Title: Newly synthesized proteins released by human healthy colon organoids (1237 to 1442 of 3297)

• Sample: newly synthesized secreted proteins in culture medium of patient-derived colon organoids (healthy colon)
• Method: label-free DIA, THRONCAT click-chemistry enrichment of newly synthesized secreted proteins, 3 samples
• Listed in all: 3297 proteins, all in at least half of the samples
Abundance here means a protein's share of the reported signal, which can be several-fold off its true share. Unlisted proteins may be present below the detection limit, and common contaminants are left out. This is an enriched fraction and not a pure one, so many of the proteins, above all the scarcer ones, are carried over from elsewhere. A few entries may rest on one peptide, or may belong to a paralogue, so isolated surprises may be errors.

• SERPINB13 (Serpin B13) | 50 ppm, annotated in: cytoplasm
• EMC10 (ER membrane protein complex subunit 10) | 50 ppm, annotated in: endoplasmic reticulum and secreted
• DYNC1H1 (Cytoplasmic dynein 1 heavy chain 1) | 50 ppm, annotated in: cytoplasm and cytoskeleton
• RAB5A.1 | 50 ppm
• PPP1CB (Serine/threonine-protein phosphatase PP1-beta catalytic subunit) | 49 ppm, annotated in: cytoplasm and nucleus
• YBX3 (Y-box-binding protein 3) | 49 ppm, annotated in: cytoplasm and nucleus
• NHERF1 (Na(+)/H(+) exchange regulatory cofactor NHE-RF1) | 49 ppm, annotated in: cytoplasm and apical cell membrane
• SELENOF (Selenoprotein F) | 49 ppm, annotated in: endoplasmic reticulum
• HDGF (Hepatoma-derived growth factor) | 49 ppm, annotated in: nucleus and cytoplasm
• NDRG1 (Protein NDRG1) | 49 ppm, annotated in: cytoplasm and cytosol
• ELAVL1.1 | 49 ppm
• CARHSP1 (Calcium-regulated heat-stable protein 1) | 49 ppm, annotated in: cytoplasm and p-body
• MAP1LC3A.1 | 49 ppm
• ATIC (Bifunctional purine biosynthesis protein ATIC) | 49 ppm, annotated in: cytoplasm and cytosol
• NELL2 (Protein kinase C-binding protein NELL2) | 49 ppm, annotated in: secreted
• BOLA2 (BolA-like protein 2) | 49 ppm, annotated in: cytoplasm and nucleus
• RPL34 (Large ribosomal subunit protein eL34) | 49 ppm, annotated in: cytoplasm and cytosol
• GAA (Lysosomal alpha-glucosidase) | 49 ppm, annotated in: lysosome
• FBN2 (Fibrillin-2) | 49 ppm, annotated in: secreted and extracellular space
• EPHA1 (Ephrin type-A receptor 1) | 49 ppm, annotated in: cell membrane
• TANGO2 (Transport and Golgi organization protein 2 homolog) | 48 ppm, annotated in: cytoplasm and mitochondrion
• HMOX1 (Heme oxygenase 1) | 48 ppm, annotated in: endoplasmic reticulum
• FUBP1 (Far upstream element-binding protein 1) | 48 ppm, annotated in: nucleus
• SUGT1 (Protein SGT1 homolog) | 48 ppm, annotated in: cytoplasm and nucleus
• AARS1 (Alanine--tRNA ligase, cytoplasmic) | 48 ppm, annotated in: cytoplasm and nucleus
• ALDOC (Fructose-bisphosphate aldolase C) | 48 ppm
• CTSS (Cathepsin S) | 48 ppm, annotated in: lysosome and secreted
• HEBP2 (Heme-binding protein 2) | 48 ppm, annotated in: cytoplasm and mitochondrion
• VAPA.1 | 48 ppm
• MYH6 (Myosin-6) | 48 ppm, annotated in: cytoplasm and myofibril
• ADH5 (Alcohol dehydrogenase class-3) | 48 ppm, annotated in: cytoplasm
• RPS4X (Small ribosomal subunit protein eS4, X isoform) | 48 ppm, annotated in: cytoplasm and nucleus
• SRSF4.2 | 48 ppm
• ACAA2 (3-ketoacyl-CoA thiolase, mitochondrial) | 48 ppm, annotated in: mitochondrion
• METAP2 (Methionine aminopeptidase 2) | 48 ppm, annotated in: cytoplasm
• COPB1 (Coatomer subunit beta) | 48 ppm, annotated in: cytoplasm and Golgi
• CHORDC1 (Cysteine and histidine-rich domain-containing protein 1) | 48 ppm
• HSPA1A.5 | 48 ppm
• BROX (BRO1 domain-containing protein BROX) | 47 ppm, annotated in: nucleus
• NEFL (Neurofilament light polypeptide) | 47 ppm, annotated in: cell projection and axon
• BZW1 (eIF5-mimic protein 2) | 47 ppm
• MAP4 (Microtubule-associated protein 4) | 47 ppm, annotated in: cytoplasm and cytoskeleton
• GIPC1 (PDZ domain-containing protein GIPC1) | 47 ppm, annotated in: cytoplasm and membrane
• MAN2B2 (Epididymis-specific alpha-mannosidase) | 47 ppm, annotated in: secreted
• TIMP3 (Metalloproteinase inhibitor 3) | 47 ppm, annotated in: secreted and extracellular space
• CMPK1 (UMP-CMP kinase) | 47 ppm, annotated in: nucleus and cytoplasm
• FH (Fumarate hydratase, mitochondrial) | 47 ppm, annotated in: mitochondrion and cytoplasm
• SOSTDC1 (Sclerostin domain-containing protein 1) | 47 ppm, annotated in: secreted
• DDX6 (Probable ATP-dependent RNA helicase DDX6) | 47 ppm, annotated in: cytoplasm and p-body
• GALNT2 (Polypeptide N-acetylgalactosaminyltransferase 2) | 47 ppm, annotated in: Golgi and secreted
• SYNGR2 (Synaptogyrin-2) | 47 ppm, annotated in: cytoplasmic vesicle membrane and cytoplasmic vesicle
• VAT1 (Synaptic vesicle membrane protein VAT-1 homolog) | 47 ppm, annotated in: cytoplasm and mitochondrion
• ARPC5 (Actin-related protein 2/3 complex subunit 5) | 47 ppm, annotated in: cytoplasm and cytoskeleton
• HSD17B4 (Peroxisomal multifunctional enzyme type 2) | 47 ppm, annotated in: peroxisome
• PITPNB (Phosphatidylinositol transfer protein beta isoform) | 47 ppm, annotated in: Golgi and endoplasmic reticulum
• SRRM2 (Serine/arginine repetitive matrix protein 2) | 47 ppm, annotated in: nucleus
• TRA2B (Transformer-2 protein homolog beta) | 47 ppm, annotated in: nucleus
• TES (Testin) | 47 ppm, annotated in: cytoplasm and cell junction
• PCYOX1 (Prenylcysteine oxidase 1) | 46 ppm, annotated in: lysosome
• MYH1.13 | 46 ppm
• EZR.2 | 46 ppm
• HPGD (15-hydroxyprostaglandin dehydrogenase [NAD(+)]) | 46 ppm, annotated in: cytoplasm
• SEC23B (Protein transport protein Sec23B) | 46 ppm, annotated in: cytoplasmic vesicle and copii-coated vesicle membrane
• HMGB2 (High mobility group protein B2) | 46 ppm, annotated in: nucleus and chromosome
• HMGCS1.1 | 46 ppm
• EFHD2 (EF-hand domain-containing protein D2) | 46 ppm, annotated in: membrane raft
• PYCARD (Apoptosis-associated speck-like protein containing a CARD) | 46 ppm, annotated in: cytoplasm and inflammasome
• MAPK1.1 | 46 ppm
• HMGB1 (High mobility group protein B1) | 46 ppm, annotated in: nucleus and chromosome
• BCLAF1 (Bcl-2-associated transcription factor 1) | 46 ppm, annotated in: cytoplasm and nucleus
• CILP2 (Cartilage intermediate layer protein 2) | 45 ppm, annotated in: secreted and extracellular space
• KLK13 (Kallikrein-13) | 45 ppm, annotated in: secreted
• HDLBP (Vigilin) | 45 ppm, annotated in: cytoplasm and nucleus
• CBX1.1 | 45 ppm
• DDAH2 (Putative hydrolase DDAH2) | 45 ppm, annotated in: cytoplasm and mitochondrion
• CAND1.1 | 45 ppm
• EFNA5 (Ephrin-A5) | 45 ppm, annotated in: cell membrane and membrane
• NEU2 (Sialidase-2) | 45 ppm, annotated in: cytoplasm and cytosol
• STAMBP (STAM-binding protein) | 45 ppm, annotated in: nucleus and membrane
• RTN3 (Reticulon-3) | 45 ppm, annotated in: endoplasmic reticulum and Golgi
• UBE2V2 (Ubiquitin-conjugating enzyme E2 variant 2) | 45 ppm
• GYG1 (Glycogenin-1) | 45 ppm, annotated in: cytoplasm and nucleus
• DAZAP1 (DAZ-associated protein 1) | 45 ppm, annotated in: cytoplasm and nucleus
• SORD (Sorbitol dehydrogenase) | 44 ppm, annotated in: mitochondrion and cell projection
• PDAP1 (28 kDa heat- and acid-stable phosphoprotein) | 44 ppm
• CALCB (Calcitonin gene-related peptide 2) | 44 ppm, annotated in: secreted
• LSM4 (U6 snRNA-associated Sm-like protein LSm4) | 44 ppm, annotated in: nucleus
• EIF2S3.1 | 44 ppm
• RANGAP1 (Ran GTPase-activating protein 1) | 44 ppm, annotated in: cytoplasm and nucleus
• SLC3A2 (Amino acid transporter heavy chain SLC3A2) | 44 ppm, annotated in: apical cell membrane and cell membrane
• CELSR2 (Cadherin EGF LAG seven-pass G-type receptor 2) | 44 ppm, annotated in: cell membrane
• ISOC1 (Isochorismatase domain-containing protein 1) | 44 ppm
• LAMP2 (Lysosome-associated membrane glycoprotein 2) | 44 ppm, annotated in: lysosome and endosome membrane
• FLNB.1 | 44 ppm
• COX5B (Cytochrome c oxidase subunit 5B, mitochondrial) | 44 ppm, annotated in: mitochondrion
• PTPRD (Receptor-type tyrosine-protein phosphatase delta) | 44 ppm, annotated in: membrane
• HRG (Histidine-rich glycoprotein) | 44 ppm, annotated in: secreted
• ILF3.1 | 44 ppm
• DUSP14 (Dual specificity protein phosphatase 14) | 43 ppm
• TSNAX (Translin-associated protein X) | 43 ppm, annotated in: cytoplasm and perinuclear region
• RDX (Radixin) | 43 ppm, annotated in: cell membrane and cytoplasm
• POLR2A (DNA-directed RNA polymerase II subunit RPB1) | 43 ppm, annotated in: nucleus and cytoplasm
• GARS1 (Glycine--tRNA ligase) | 43 ppm, annotated in: cytoplasm and cell projection
• CTNNA1.1 | 43 ppm
• MACROH2A1 (Core histone macro-H2A.1) | 43 ppm, annotated in: nucleus and chromosome
• CNOT1 (CCR4-NOT transcription complex subunit 1) | 43 ppm, annotated in: cytoplasm and p-body
• CCT6A.1 | 43 ppm
• SEC61A1.1 | 43 ppm
• SMC1A (Structural maintenance of chromosomes protein 1A) | 43 ppm, annotated in: nucleus and chromosome
• ELOC (Elongin-C) | 43 ppm, annotated in: nucleus
• PPBP (Platelet basic protein) | 43 ppm, annotated in: secreted
• NAP1L4 (Nucleosome assembly protein 1-like 4) | 43 ppm, annotated in: nucleus and cytoplasm
• PGM3 (Phosphoacetylglucosamine mutase) | 43 ppm
• CPVL (Probable serine carboxypeptidase CPVL) | 43 ppm
• CDCP1 (CUB domain-containing protein 1) | 42 ppm, annotated in: cell membrane and secreted
• CANX (Calnexin) | 42 ppm, annotated in: endoplasmic reticulum and mitochondrion
• PIR (Pirin) | 42 ppm, annotated in: nucleus and cytoplasm
• TUBB.4 | 42 ppm
• VTA1 (Vacuolar protein sorting-associated protein VTA1 homolog) | 42 ppm, annotated in: cytoplasm and endosome membrane
• LOXL2 (Lysyl oxidase homolog 2) | 42 ppm, annotated in: secreted and extracellular space
• SAR1A (Small COPII coat GTPase SAR1A) | 42 ppm, annotated in: endoplasmic reticulum and Golgi
• TPD52L1 (Tumor protein D53) | 42 ppm
• TAPBP (Tapasin) | 42 ppm, annotated in: endoplasmic reticulum
• APOE (Apolipoprotein E) | 42 ppm, annotated in: secreted and extracellular space
• RTRAF (RNA transcription, translation and transport factor protein) | 42 ppm, annotated in: nucleus and cytoplasm
• SSRP1 (FACT complex subunit SSRP1) | 42 ppm, annotated in: nucleus and nucleolus
• RPSA (Small ribosomal subunit protein uS2) | 42 ppm, annotated in: cell membrane and cytoplasm
• FAT1.1 | 41 ppm
• BCAP31 (B-cell receptor-associated protein 31) | 41 ppm, annotated in: endoplasmic reticulum
• CHI3L1 (Chitinase-3-like protein 1) | 41 ppm, annotated in: secreted and extracellular space
• VBP1 (Prefoldin subunit 3) | 41 ppm, annotated in: cytoplasm and nucleus
• TGFBR3 (Transforming growth factor beta receptor type 3) | 41 ppm, annotated in: cell membrane and secreted
• GRHPR (Glyoxylate reductase/hydroxypyruvate reductase) | 41 ppm
• RPL13A.1 | 41 ppm
• MIEN1 (Migration and invasion enhancer 1) | 41 ppm, annotated in: cytoplasm and cytosol
• G3BP1.1 | 41 ppm
• RPS5 (Small ribosomal subunit protein uS7) | 41 ppm, annotated in: cytoplasm and nucleus
• AKR7A2 (Aflatoxin B1 aldehyde reductase member 2) | 41 ppm, annotated in: mitochondrion and Golgi
• PPIH (Peptidyl-prolyl cis-trans isomerase H) | 41 ppm, annotated in: nucleus and cytoplasm
• SCGB1D1 (Secretoglobin family 1D member 1) | 40 ppm, annotated in: secreted
• FBP2 (Fructose-1,6-bisphosphatase isozyme 2) | 40 ppm, annotated in: cell junction and cytoplasm
• CAND1 (Cullin-associated NEDD8-dissociated protein 1) | 40 ppm, annotated in: cytoplasm and nucleus
• ADM (Pro-adrenomedullin) | 40 ppm, annotated in: secreted
• ITGBL1 (Integrin beta-like protein 1) | 40 ppm, annotated in: secreted
• LUC7L.1 | 40 ppm
• AIFM1 (Apoptosis-inducing factor 1, mitochondrial) | 40 ppm, annotated in: mitochondrion and cytoplasm
• SMARCC1 (SWI/SNF complex subunit SMARCC1) | 40 ppm, annotated in: nucleus and cytoplasm
• VPS35 (Vacuolar protein sorting-associated protein 35) | 40 ppm, annotated in: cytoplasm and membrane
• RRM2.1 | 40 ppm
• DDX1 (ATP-dependent RNA helicase DDX1) | 40 ppm, annotated in: nucleus and cytoplasm
• ACADVL (Very long-chain specific acyl-CoA dehydrogenase, mitochondrial) | 40 ppm, annotated in: mitochondrion
• MAPK15 (Mitogen-activated protein kinase 15) | 40 ppm, annotated in: cytoplasm and cytoskeleton
• EIF2S3 (Eukaryotic translation initiation factor 2 subunit 3) | 40 ppm, annotated in: cytoplasm and cytosol
• RPS10 (Small ribosomal subunit protein eS10) | 40 ppm, annotated in: cytoplasm and nucleus
• BZW2 (eIF5-mimic protein 1) | 40 ppm, annotated in: cytoplasm
• CAPNS1 (Calpain small subunit 1) | 40 ppm, annotated in: cytoplasm and cell membrane
• SUMF1 (Formylglycine-generating enzyme) | 39 ppm, annotated in: endoplasmic reticulum
• BUB3 (Mitotic checkpoint protein BUB3) | 39 ppm, annotated in: nucleus and chromosome
• MMP11 (Stromelysin-3) | 39 ppm, annotated in: secreted and extracellular space
• HNRNPM (Heterogeneous nuclear ribonucleoprotein M) | 39 ppm, annotated in: nucleus and nucleolus
• SYPL1 (Synaptophysin-like protein 1) | 39 ppm, annotated in: cytoplasmic vesicle membrane and melanosome
• AKR1E2 (1,5-anhydro-D-fructose reductase) | 39 ppm, annotated in: cytoplasm
• RNASE7 (Ribonuclease 7) | 39 ppm, annotated in: secreted
• MANF (Mesencephalic astrocyte-derived neurotrophic factor) | 39 ppm, annotated in: secreted and endoplasmic reticulum
• PSMD11 (26S proteasome non-ATPase regulatory subunit 11) | 39 ppm, annotated in: nucleus and cytoplasm
• PCNP (PEST proteolytic signal-containing nuclear protein) | 39 ppm, annotated in: nucleus
• ROBO1 (Roundabout homolog 1) | 39 ppm, annotated in: cell membrane and cell projection
• PRPF19 (Pre-mRNA-processing factor 19) | 38 ppm, annotated in: nucleus and nucleoplasm
• PPP5C (Serine/threonine-protein phosphatase 5) | 38 ppm, annotated in: nucleus and cytoplasm
• SNRPD2 (Small nuclear ribonucleoprotein Sm D2) | 38 ppm, annotated in: cytoplasm and cytosol
• TMED10 (Transmembrane emp24 domain-containing protein 10) | 38 ppm, annotated in: endoplasmic reticulum and Golgi
• HEPH (Hephaestin) | 38 ppm, annotated in: basolateral cell membrane
• PAFAH1B3 (Platelet-activating factor acetylhydrolase IB subunit alpha1) | 38 ppm, annotated in: cytoplasm
• C1R (Complement C1r subcomponent) | 38 ppm, annotated in: secreted and cell surface
• EPS8L1 (Epidermal growth factor receptor kinase substrate 8-like protein 1) | 38 ppm, annotated in: cytoplasm
• GALNT6 (Polypeptide N-acetylgalactosaminyltransferase 6) | 38 ppm, annotated in: Golgi
• DNPH1 (5-hydroxymethyl-dUMP N-hydrolase) | 38 ppm, annotated in: cytoplasm and nucleus
• ADK (Adenosine kinase) | 38 ppm, annotated in: nucleus and cytoplasm
• CIRBP (Cold-inducible RNA-binding protein) | 38 ppm, annotated in: nucleus and nucleoplasm
• NT5DC1 (5'-nucleotidase domain-containing protein 1) | 38 ppm
• CKAP4 (Cytoskeleton-associated protein 4) | 38 ppm, annotated in: endoplasmic reticulum and cell membrane
• B4GALT5 (Beta-1,4-galactosyltransferase 5) | 38 ppm, annotated in: Golgi
• COX4I1 (Cytochrome c oxidase subunit 4 isoform 1, mitochondrial) | 38 ppm, annotated in: mitochondrion
• QDPR (Dihydropteridine reductase) | 38 ppm
• CSTF1 (Cleavage stimulation factor subunit 1) | 38 ppm, annotated in: nucleus
• PDXK (Pyridoxal kinase) | 38 ppm, annotated in: cytoplasm and cytosol
• GLB1 (Beta-galactosidase) | 37 ppm, annotated in: lysosome and cytoplasm
• SDR16C5 (Epidermal retinol dehydrogenase 2) | 37 ppm, annotated in: endoplasmic reticulum
• CCT3 (T-complex protein 1 subunit gamma) | 37 ppm, annotated in: cytoplasm
• PICALM (Phosphatidylinositol-binding clathrin assembly protein) | 37 ppm, annotated in: cell membrane and membrane
• TCP1 (T-complex protein 1 subunit alpha) | 37 ppm, annotated in: cytoplasm and cytosol
• USP5 (Ubiquitin carboxyl-terminal hydrolase 5) | 37 ppm, annotated in: cytoplasm and stress granule
• KLK5 (Kallikrein-5) | 37 ppm, annotated in: secreted
• RPS7 (Small ribosomal subunit protein eS7) | 37 ppm, annotated in: cytoplasm and cytoskeleton
• PSMD2 (26S proteasome non-ATPase regulatory subunit 2) | 37 ppm
• CRELD1 (Protein disulfide isomerase CRELD1) | 37 ppm, annotated in: membrane
• RBM8A (RNA-binding protein 8A) | 37 ppm, annotated in: nucleus and cytoplasm
• TRAPPC3 (Trafficking protein particle complex subunit 3) | 37 ppm, annotated in: Golgi and endoplasmic reticulum
• LOX (Protein-lysine 6-oxidase) | 37 ppm, annotated in: secreted and extracellular space
• CHID1 (Chitinase domain-containing protein 1) | 36 ppm, annotated in: secreted and lysosome
• AKR1D1 (Aldo-keto reductase family 1 member D1) | 36 ppm, annotated in: cytoplasm
• HCFC1 (Host cell factor 1) | 36 ppm, annotated in: cytoplasm and nucleus
• MARCKSL1 (MARCKS-related protein) | 36 ppm, annotated in: cytoplasm and cytoskeleton
• HNRNPL.1 | 36 ppm
• STAM.1 | 36 ppm
• VPS4B (Vacuolar protein sorting-associated protein 4B) | 36 ppm, annotated in: late endosome membrane